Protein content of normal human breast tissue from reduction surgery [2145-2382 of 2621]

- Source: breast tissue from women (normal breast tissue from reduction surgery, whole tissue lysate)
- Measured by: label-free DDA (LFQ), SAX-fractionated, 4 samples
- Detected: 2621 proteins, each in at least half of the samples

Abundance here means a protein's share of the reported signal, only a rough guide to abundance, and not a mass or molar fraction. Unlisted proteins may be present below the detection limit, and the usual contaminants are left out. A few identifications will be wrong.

AP3D1 (AP-3 complex subunit delta-1): 5.4 ppm; FARP1 (FERM, ARHGEF and pleckstrin domain-containing protein 1): 5.4 ppm; TBL1XR1 (F-box-like/WD repeat-containing protein TBL1XR1): 5.4 ppm; PBXIP1 (Pre-B-cell leukemia transcription factor-interacting protein 1): 5.4 ppm; CSTF2 (Cleavage stimulation factor subunit 2): 5.4 ppm; NUP98 (Nuclear pore complex protein Nup98-Nup96): 5.3 ppm; LSM3 (U6 snRNA-associated Sm-like protein LSm3): 5.3 ppm; DCPS (m7GpppX diphosphatase): 5.3 ppm; RAB3GAP1 (Rab3 GTPase-activating protein catalytic subunit): 5.3 ppm; SACS (Sacsin): 5.3 ppm; COL5A1 (Collagen alpha-1(V) chain): 5.3 ppm; L3HYPDH (Trans-3-hydroxy-L-proline dehydratase): 5.3 ppm; AGK (Acylglycerol kinase, mitochondrial): 5.3 ppm; CILP (Cartilage intermediate layer protein 1): 5.2 ppm; GIMAP4 (GTPase IMAP family member 4): 5.2 ppm; PTPN1 (Tyrosine-protein phosphatase non-receptor type 1): 5.2 ppm; SULT1A4/SULT1A3 (Sulfotransferase 1A4): 5.2 ppm; THOC6 (THO complex subunit 6): 5.2 ppm; CLIP1 (CAP-Gly domain-containing linker protein 1): 5.2 ppm; DDX18 (ATP-dependent RNA helicase DDX18): 5.2 ppm; FAF2 (FAS-associated factor 2): 5.2 ppm; RAB12 (Ras-related protein Rab-12): 5.2 ppm.
UQCRH (Cytochrome b-c1 complex subunit 6, mitochondrial): 5.2 ppm; LRRC40 (Leucine-rich repeat-containing protein 40): 5.2 ppm; CFL2 (Cofilin-2): 5.1 ppm; BAZ1B (Tyrosine-protein kinase BAZ1B): 5.1 ppm; ARHGEF2 (Rho guanine nucleotide exchange factor 2): 5.1 ppm; TCERG1 (Transcription elongation regulator 1): 5.1 ppm; PLEK (Pleckstrin): 5.1 ppm; RHOT2 (Mitochondrial Rho GTPase 2): 5.1 ppm; UBXN1 (UBX domain-containing protein 1): 5.1 ppm; PFDN6 (Prefoldin subunit 6): 5.1 ppm; PDP1 ([Pyruvate dehydrogenase [acetyl-transferring]]-phosphatase 1, mitochondrial): 5.1 ppm; VWA5A (von Willebrand factor A domain-containing protein 5A): 5 ppm; EFEMP2 (EGF-containing fibulin-like extracellular matrix protein 2): 5 ppm; ITGB4 (Integrin beta-4): 5 ppm; HGH1 (Protein HGH1 homolog): 5 ppm; MRPS18B (Small ribosomal subunit protein mS40): 5 ppm; CCDC80 (Coiled-coil domain-containing protein 80): 5 ppm; DDX46 (Probable ATP-dependent RNA helicase DDX46): 5 ppm; ABCF2 (ATP-binding cassette sub-family F member 2): 5 ppm; S100A14 (Protein S100-A14): 5 ppm; PTGR2 (Prostaglandin reductase 2): 5 ppm; DPP9 (Dipeptidyl peptidase 9): 5 ppm.
BCKDHB (2-oxoisovalerate dehydrogenase subunit beta, mitochondrial): 5 ppm; REXO2 (Oligoribonuclease, mitochondrial): 5 ppm; TES (Testin): 5 ppm; GTPBP4 (GTP-binding protein 4): 5 ppm; NSUN2 (RNA cytosine C(5)-methyltransferase NSUN2): 4.9 ppm; DPP7 (Dipeptidyl peptidase 2): 4.9 ppm; GOLIM4 (Golgi integral membrane protein 4): 4.9 ppm; IGBP1 (Immunoglobulin-binding protein 1): 4.9 ppm; STXBP2 (Syntaxin-binding protein 2): 4.9 ppm; BPHL (Serine hydrolase BPHL): 4.9 ppm; SFRP1 (Secreted frizzled-related protein 1): 4.9 ppm; CD151 (CD151 antigen): 4.9 ppm; BDH1 (D-beta-hydroxybutyrate dehydrogenase, mitochondrial): 4.9 ppm; TBXAS1 (Thromboxane-A synthase): 4.8 ppm; TBC1D24 (TBC1 domain family member 24): 4.8 ppm; SLC44A1 (Choline transporter-like protein 1): 4.8 ppm; AMPD2 (AMP deaminase 2): 4.8 ppm; COMT (Catechol O-methyltransferase): 4.7 ppm; MYO18A (Unconventional myosin-XVIIIa): 4.7 ppm; NSDHL (Sterol-4-alpha-carboxylate 3-dehydrogenase, decarboxylating): 4.7 ppm; TBC1D17 (TBC1 domain family member 17): 4.7 ppm; CDKN2C (Cyclin-dependent kinase 4 inhibitor C): 4.7 ppm.
FAM83H (Protein FAM83H): 4.7 ppm; AKR1C3 (Aldo-keto reductase family 1 member C3): 4.7 ppm; VPS11 (Vacuolar protein sorting-associated protein 11 homolog): 4.6 ppm; SART1 (U4/U6.U5 tri-snRNP-associated protein 1): 4.6 ppm; ADSS2 (Adenylosuccinate synthetase isozyme 2): 4.6 ppm; TMEM165 (Putative divalent cation/proton antiporter TMEM165): 4.6 ppm; RAB25 (Ras-related protein Rab-25): 4.6 ppm; TMX3 (Protein disulfide-isomerase TMX3): 4.6 ppm; XRCC1 (DNA repair protein XRCC1): 4.6 ppm; CDC42EP4 (Cdc42 effector protein 4): 4.6 ppm; TMED4 (Transmembrane emp24 domain-containing protein 4): 4.6 ppm; PRPF31 (U4/U6 small nuclear ribonucleoprotein Prp31): 4.6 ppm; TMEM119 (Transmembrane protein 119): 4.6 ppm; MT-ND5 (NADH-ubiquinone oxidoreductase chain 5): 4.6 ppm; TNS2 (Tensin-2): 4.6 ppm; PDE12 (2',5'-phosphodiesterase 12): 4.6 ppm; GHITM (Growth hormone-inducible transmembrane protein): 4.5 ppm; PDCD10 (Programmed cell death protein 10): 4.5 ppm; SPINT1 (Kunitz-type protease inhibitor 1): 4.5 ppm; ITGA2 (Integrin alpha-2): 4.5 ppm; NUP205 (Nuclear pore complex protein Nup205): 4.5 ppm; GNL1 (Guanine nucleotide-binding protein-like 1): 4.5 ppm.
PPIH (Peptidyl-prolyl cis-trans isomerase H): 4.5 ppm; BCAT2 (Branched-chain-amino-acid aminotransferase, mitochondrial): 4.5 ppm; PLCG2 (1-phosphatidylinositol 4,5-bisphosphate phosphodiesterase gamma-2): 4.5 ppm; RBM25 (RNA-binding protein 25): 4.5 ppm; DOCK1 (Dedicator of cytokinesis protein 1): 4.5 ppm; EFNB1 (Ephrin-B1): 4.5 ppm; NUDT2 (Bis(5'-nucleosyl)-tetraphosphatase [asymmetrical]): 4.5 ppm; DOCK2 (Dedicator of cytokinesis protein 2): 4.5 ppm; CLPP (ATP-dependent Clp protease proteolytic subunit, mitochondrial): 4.4 ppm; RIPK1 (Receptor-interacting serine/threonine-protein kinase 1): 4.4 ppm; NDUFB4 (NADH dehydrogenase [ubiquinone] 1 beta subcomplex subunit 4): 4.4 ppm; CMPK2 (UMP-CMP kinase 2, mitochondrial): 4.4 ppm; KLC4 (Kinesin light chain 4): 4.4 ppm; CDV3 (Protein CDV3 homolog): 4.4 ppm; LYN (Tyrosine-protein kinase Lyn): 4.4 ppm; SMARCC2 (SWI/SNF complex subunit SMARCC2): 4.4 ppm; YES1 (Tyrosine-protein kinase Yes): 4.4 ppm; CLINT1 (Clathrin interactor 1): 4.4 ppm; WDR18 (WD repeat-containing protein 18): 4.4 ppm; PKLR (Pyruvate kinase PKLR): 4.4 ppm; OSBPL9 (Oxysterol-binding protein-related protein 9): 4.4 ppm; ADD2 (Beta-adducin): 4.3 ppm.
ACIN1 (Apoptotic chromatin condensation inducer in the nucleus): 4.3 ppm; STK3 (Serine/threonine-protein kinase 3): 4.3 ppm; SEC63 (Translocation protein SEC63 homolog): 4.3 ppm; IKBKG (NF-kappa-B essential modulator): 4.3 ppm; PPP1R21 (Protein phosphatase 1 regulatory subunit 21): 4.2 ppm; MAPRE3 (Microtubule-associated protein RP/EB family member 3): 4.2 ppm; MPRIP (Myosin phosphatase Rho-interacting protein): 4.2 ppm; TMTC3 (Protein O-mannosyl-transferase TMTC3): 4.2 ppm; RALY (RNA-binding protein Raly): 4.2 ppm; NUDT3 (Diphosphoinositol polyphosphate phosphohydrolase 1): 4.2 ppm; TAX1BP3 (Tax1-binding protein 3): 4.2 ppm; AGPAT3 (1-acyl-sn-glycerol-3-phosphate acyltransferase gamma): 4.2 ppm; RPS24 (Small ribosomal subunit protein eS24): 4.2 ppm; PPID (Peptidyl-prolyl cis-trans isomerase D): 4.2 ppm; SERPINA5 (Plasma serine protease inhibitor): 4.2 ppm; TXLNA (Alpha-taxilin): 4.2 ppm; RBM4 (RNA-binding protein 4): 4.2 ppm; RAB9A (Ras-related protein Rab-9A): 4.2 ppm; PRPF8 (Pre-mRNA-processing-splicing factor 8): 4.2 ppm; MPC2 (Mitochondrial pyruvate carrier 2): 4.2 ppm; MCTS1 (Malignant T-cell-amplified sequence 1): 4.2 ppm; GCA (Grancalcin): 4.1 ppm.
EMILIN2 (EMILIN-2): 4.1 ppm; COQ8A (Atypical kinase COQ8A, mitochondrial): 4.1 ppm; MRE11 (Double-strand break repair protein MRE11): 4.1 ppm; EPS8L1 (Epidermal growth factor receptor kinase substrate 8-like protein 1): 4.1 ppm; SORT1 (Sortilin): 4.1 ppm; IGHV3-15 (Immunoglobulin heavy variable 3-15): 4 ppm; GIT1 (ARF GTPase-activating protein GIT1): 4 ppm; PSMG1 (Proteasome assembly chaperone 1): 4 ppm; TRMT10C (tRNA methyltransferase 10 homolog C): 4 ppm; LRRC57 (Leucine-rich repeat-containing protein 57): 4 ppm; EXOC7 (Exocyst complex component 7): 4 ppm; TAP2 (Antigen peptide transporter 2): 4 ppm; F10 (Coagulation factor X): 4 ppm; LAMTOR2 (Ragulator complex protein LAMTOR2): 4 ppm; ALDH18A1 (Delta-1-pyrroline-5-carboxylate synthase): 4 ppm; BTD (Biotinidase): 4 ppm; ENAH (Protein enabled homolog): 4 ppm; EIF1 (Eukaryotic translation initiation factor 1): 4 ppm; AKR7A3 (Aldo-keto reductase family 7 member A3): 3.9 ppm; IMPDH1 (Inosine-5'-monophosphate dehydrogenase 1): 3.9 ppm; ITPR2 (Inositol 1,4,5-trisphosphate-gated calcium channel ITPR2): 3.9 ppm; AACS (Acetoacetyl-CoA synthetase): 3.9 ppm.
PPIL1 (Peptidyl-prolyl cis-trans isomerase-like 1): 3.9 ppm; PNPLA2 (Patatin-like phospholipase domain-containing protein 2): 3.9 ppm; CES2 (Cocaine esterase): 3.9 ppm; PDPR (Pyruvate dehydrogenase phosphatase regulatory subunit, mitochondrial): 3.8 ppm; STK39 (STE20/SPS1-related proline-alanine-rich protein kinase): 3.8 ppm; SKIC3 (Superkiller complex protein 3): 3.8 ppm; UBL5 (Ubiquitin-like protein 5): 3.8 ppm; IFIT1 (Antiviral innate immune response effector IFIT1): 3.8 ppm; TTC1 (Tetratricopeptide repeat protein 1): 3.8 ppm; RENBP (N-acylglucosamine 2-epimerase): 3.8 ppm; KRAS (GTPase KRas): 3.8 ppm; MARS1 (Methionine--tRNA ligase, cytoplasmic): 3.8 ppm; CD74 (HLA class II histocompatibility antigen gamma chain): 3.8 ppm; PRKRA (Interferon-inducible double-stranded RNA-dependent protein kinase activator A): 3.8 ppm; CPN1 (Carboxypeptidase N catalytic chain): 3.7 ppm; TMOD1 (Tropomodulin-1): 3.7 ppm; ITGA2B (Integrin alpha-IIb): 3.7 ppm; IGHV1-46 (Immunoglobulin heavy variable 1-46): 3.7 ppm; CHORDC1 (Cysteine and histidine-rich domain-containing protein 1): 3.7 ppm; QSOX1 (Sulfhydryl oxidase 1): 3.7 ppm; PPP2R2A (Serine/threonine-protein phosphatase 2A 55 kDa regulatory subunit B alpha isoform): 3.7 ppm; DIP2B (Disco-interacting protein 2 homolog B): 3.7 ppm.
TRIM29 (Tripartite motif-containing protein 29): 3.7 ppm; PECR (Peroxisomal trans-2-enoyl-CoA reductase): 3.7 ppm; NR2C2AP (Nuclear receptor 2C2-associated protein): 3.7 ppm; DNAJC11 (DnaJ homolog subfamily C member 11): 3.6 ppm; HMCN1 (Hemicentin-1): 3.6 ppm; CNN1 (Calponin-1): 3.6 ppm; AQR (RNA helicase aquarius): 3.6 ppm; LTBP2 (Latent-transforming growth factor beta-binding protein 2): 3.6 ppm; NUP210 (Nuclear pore membrane glycoprotein 210): 3.6 ppm; MRPS22 (Small ribosomal subunit protein mS22): 3.6 ppm; F13B (Coagulation factor XIII B chain): 3.6 ppm; NAA15 (N-alpha-acetyltransferase 15, NatA auxiliary subunit): 3.6 ppm; IVL (Involucrin): 3.6 ppm; AUH (Methylglutaconyl-CoA hydratase, mitochondrial): 3.6 ppm; PPP2R5D (Serine/threonine-protein phosphatase 2A 56 kDa regulatory subunit delta isoform): 3.6 ppm; ATXN3 (Ataxin-3): 3.5 ppm; ARHGEF1 (Rho guanine nucleotide exchange factor 1): 3.5 ppm; CDC73 (Parafibromin): 3.5 ppm; APIP (Methylthioribulose-1-phosphate dehydratase): 3.5 ppm; RABGAP1 (Rab GTPase-activating protein 1): 3.5 ppm; U2AF2 (Splicing factor U2AF 65 kDa subunit): 3.5 ppm; STOML2 (Stomatin-like protein 2, mitochondrial): 3.5 ppm.
TNFAIP2 (Tumor necrosis factor alpha-induced protein 2): 3.5 ppm; UBAP2L (Ubiquitin-associated protein 2-like): 3.4 ppm; NDUFA8 (NADH dehydrogenase [ubiquinone] 1 alpha subcomplex subunit 8): 3.4 ppm; CHMP3 (Charged multivesicular body protein 3): 3.4 ppm; FMR1 (Fragile X messenger ribonucleoprotein 1): 3.4 ppm; SLC16A1 (Monocarboxylate transporter 1): 3.4 ppm; RNMT (mRNA cap guanine-N(7) methyltransferase): 3.4 ppm; PLEKHF1 (Pleckstrin homology domain-containing family F member 1): 3.4 ppm; PADI2 (Protein-arginine deiminase type-2): 3.4 ppm; FAM98B (Protein FAM98B): 3.4 ppm; SCYL2 (SCY1-like protein 2): 3.3 ppm; SARS2 (Serine--tRNA ligase, mitochondrial): 3.3 ppm; NDUFAF4 (NADH dehydrogenase [ubiquinone] 1 alpha subcomplex assembly factor 4): 3.3 ppm; CSRP2 (Cysteine and glycine-rich protein 2): 3.3 ppm; PMM2 (Phosphomannomutase 2): 3.3 ppm; NUDCD1 (NudC domain-containing protein 1): 3.3 ppm; NDUFS5 (NADH dehydrogenase [ubiquinone] iron-sulfur protein 5): 3.3 ppm; PI16 (Peptidase inhibitor 16): 3.3 ppm; GBA1 (Lysosomal acid glucosylceramidase): 3.3 ppm; EIF5B (Eukaryotic translation initiation factor 5B): 3.3 ppm; JAK1 (Tyrosine-protein kinase JAK1): 3.3 ppm; TIMP1 (Metalloproteinase inhibitor 1): 3.3 ppm.
RAC2 (Ras-related C3 botulinum toxin substrate 2): 3.3 ppm; ADAM10 (Disintegrin and metalloproteinase domain-containing protein 10): 3.3 ppm; COA3 (Cytochrome c oxidase assembly factor 3 homolog, mitochondrial): 3.3 ppm; KIF13B (Kinesin-like protein KIF13B): 3.3 ppm; OGA (Protein O-GlcNAcase): 3.3 ppm; HBQ1 (Hemoglobin subunit theta-1): 3.3 ppm; PTPN6 (Tyrosine-protein phosphatase non-receptor type 6): 3.2 ppm; HACD2 (Very-long-chain (3R)-3-hydroxyacyl-CoA dehydratase 2): 3.2 ppm; SNX17 (Sorting nexin-17): 3.2 ppm; ATP6V1G1 (V-type proton ATPase subunit G 1): 3.2 ppm; UBXN6 (UBX domain-containing protein 6): 3.2 ppm; ELMOD2 (ELMO domain-containing protein 2): 3.2 ppm; RAB32 (Ras-related protein Rab-32): 3.2 ppm; TJP2 (Tight junction protein 2): 3.2 ppm; CLCC1 (Chloride channel CLIC-like protein 1): 3.2 ppm; HTT (Huntingtin): 3.1 ppm; PLOD3 (Multifunctional procollagen lysine hydroxylase and glycosyltransferase LH3): 3.1 ppm; IRF2BP2 (Interferon regulatory factor 2-binding protein 2): 3.1 ppm.